NOP56 – Nucleolar protein 56 in Saccharomyces cerevisiae

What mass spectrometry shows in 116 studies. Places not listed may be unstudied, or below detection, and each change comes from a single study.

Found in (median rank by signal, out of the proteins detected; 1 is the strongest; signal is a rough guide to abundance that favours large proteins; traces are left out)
• cultured cells: no. 280 of 2900 (90 studies, middle half 220 to 390)
• meiotic cells: no. 410 of 2600 (1 study)
• colonies: no. 460 of 2500 (1 study)

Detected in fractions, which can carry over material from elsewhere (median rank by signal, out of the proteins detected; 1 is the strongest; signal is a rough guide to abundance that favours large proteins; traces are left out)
• cultured cells, chromatin: no. 11 of 4300 (2 studies, 9 to 13)
• cultured cells, pellet fraction (high molecular weight complexes): no. 6 of 830 (1 study)
• cultured cells, nucleus: no. 40 of 3400 (2 studies, 29 to 51)
• cultured cells, 12,000 g pellet: no. 89 of 3600 (1 study)
• cultured cells, 24,000 g pellet: no. 97 of 3400 (1 study)
• cultured cells, insoluble fraction: no. 96 of 3000 (2 studies, 95 to 98)
• cultured cells, ER membranes, Rtn1 immunoisolation: no. 72 of 1600 (1 study)
• cultured cells, 6,000 g pellet: no. 130 of 4000 (1 study)
• cultured cells, ribosomes: no. 95 of 1900 (1 study)
• cultured cells, crude membranes: no. 130 of 3500 (1 study)
• cultured cells, 78,000 g pellet: no. 120 of 2800 (1 study)
• cultured cells, 1,000 g pellet: no. 160 of 3900 (1 study)
• cultured cells, carbonate-washed membranes: no. 150 of 2900 (1 study)
• cultured cells, size-exclusion fraction 5 (high molecular weight): no. 88 of 610 (1 study)
• cultured cells, vacuolar membrane: no. 190 of 2600 (1 study)
• cultured cells, 3,000 g pellet: no. 230 of 3900 (1 study)
• cultured cells, size-exclusion fraction 6 (high molecular weight): no. 100 of 580 (1 study)
• cultured cells, mitochondria: no. 280 of 3500 (2 studies, 27 to 540)
• cultured cells, vacuoles: no. 190 of 1600 (4 studies, 180 to 380)
• cultured cells, soluble fraction: no. 250 of 2200 (4 studies, 170 to 540)
• cultured cells, ER membranes, Elo3 immunoisolation: no. 270 of 2100 (1 study)
• cultured cells, cytosol: no. 310 of 2600 (1 study)

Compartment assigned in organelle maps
• nucleus: yeast cells

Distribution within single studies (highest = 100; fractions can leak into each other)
• fractions of cultured cells: ER membranes, Rtn1 immunoisolation 100, crude membranes 31, carbonate-washed membranes 30, whole 19
• fractions of cultured cells: 100 kDa filter retentate 100, 30 kDa filter retentate 84, 50 kDa filter retentate 49
• fractions of cultured cells: 24,000 g pellet 100, 78,000 g pellet 87, 12,000 g pellet 78, 6,000 g pellet 55, down to cytosol 19

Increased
• 24 h vs start of fermentation [Saccharomyces cerevisiae yeast cells in beer fermentation]: 1.9× (n=2)
• 12 °C vs 30 °C [Saccharomyces cerevisiae bioethanol strain Ethanol Red grown in anaerobic glucose-limited chemostats]: 3.8× (n=3)
• 0.45 mM H2O2 (15 min) vs untreated, monosome fraction [sucrose gradient fractions of formaldehyde-crosslinked cytoplasmic extracts from Saccharomyces cerevisiae BY4741 cells]: 2.4× (n=4)
• 10 mM 3-AT (15 min) vs untreated, monosome fraction [sucrose gradient fractions of formaldehyde-crosslinked cytoplasmic extracts from Saccharomyces cerevisiae BY4741 cells]: 2.5× (n=4)
• 2 h recovery vs YPE growth, wild type [Saccharomyces cerevisiae cells]: 1.9× (n=3)

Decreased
• tunicamycin (4 h) vs untreated [wild-type Saccharomyces cerevisiae cells grown in SCD medium]: 1.7× (n=4)
• tunicamycin (4 h) vs untreated, in rpn4 deletion cells [wild-type Saccharomyces cerevisiae cells grown in SCD medium]: 1.6× (n=4)
• Zeocin vs untreated, in wild-type cells [chromatin fraction of alpha-factor G1-arrested Saccharomyces cerevisiae cells]: 2.2× (n=3)
• 37 °C for 60 min vs 25 °C, Hsf1-depleted Msn2/4-deleted cells [Saccharomyces cerevisiae cells]: 1.8× (n=3)
• 10 h vs 0 h in sporulation medium [diploid SK1 budding yeast cells]: 1.5× (n=3)
• 41°C for 4 h vs 25°C, in wild-type [Saccharomyces cerevisiae BY4741 cells grown in YPD]: 1.8× (n=3)
• desiccated and rehydrated soluble fraction vs total lysate [clarified lysate of Saccharomyces cerevisiae BY4742 cells from log-phase culture]: 3.7× (n=3)
• ethanol vs glucose as carbon source, wild type [Saccharomyces cerevisiae cells]: 1.9× (n=4)

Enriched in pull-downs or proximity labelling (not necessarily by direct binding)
• Hsf1 pull-down vs negative control, both after heat shock [immunoprecipitates from Saccharomyces cerevisiae cells]: quantified only in Hsf1 heat shock (n=3)
• Dhh1-TAP pull-down vs total extract [TAP-tag purifications from Saccharomyces cerevisiae cells vs total protein extract of Saccharomyces cerevisiae cells]: 34× (n=3)
• eIF2A-TAP pull-down vs total lysate input [Saccharomyces cerevisiae eIF2A-TAP strain with catalytic-dead Xrn1 (D206A), grown in YPGlu medium]: 2.4× (n=6)
• Xrn1-TAP eluate vs total cell extract, post-diauxic shift [Xrn1-TAP affinity purifications from Saccharomyces cerevisiae (BY4741 background) vs total cell extracts of Saccharomyces cerevisiae Xrn1-TAP strain (BY4741 background)]: 4× (n=3)
• Prp43-TAP pull-down vs untagged control pull-down [TAP pull-downs from Saccharomyces cerevisiae BY4741 cells grown in YPD]: 3.3× (n=4)

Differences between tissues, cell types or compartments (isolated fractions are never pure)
• pellet vs supernatant fraction, unstressed [high-speed sedimentation fractions of cross-linked lysate of Saccharomyces cerevisiae cells expressing Myc-tagged Tpk3]: 35× higher (n=3)
• Elo3-isolated ER membranes vs whole cell lysate [Saccharomyces cerevisiae cells expressing Elo3 bait grown in SCD complete medium]: 1.4× higher (n=3)
• Rtn1-isolated ER membranes vs whole cell lysate [Saccharomyces cerevisiae cells expressing Rtn1 bait grown in SCD complete medium]: 1.6× higher (n=3)

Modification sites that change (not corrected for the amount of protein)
• S159 phosphorylation (Q12460): 8 days of starvation vs exponential growth, both untreated [Saccharomyces cerevisiae cells grown in SD medium]: quantified only in day 8 untreated (n=3)
• S321 phosphorylation (Q12460): rapamycin for 1 h vs untreated, in npr1 deletion cells [Saccharomyces cerevisiae cells grown in synthetic dextrose complete medium]: 3.2× lower (n=3)
• S321 phosphorylation (Q12460): 8 days of starvation vs exponential growth, both untreated [Saccharomyces cerevisiae cells grown in SD medium]: quantified only in day 8 untreated (n=3)
• S321 phosphorylation (Q12460): nitrogen starvation vs exponential growth, wild type [Saccharomyces cerevisiae wild-type cells grown in synthetic dextrose complete medium]: 7.2× lower (n=6)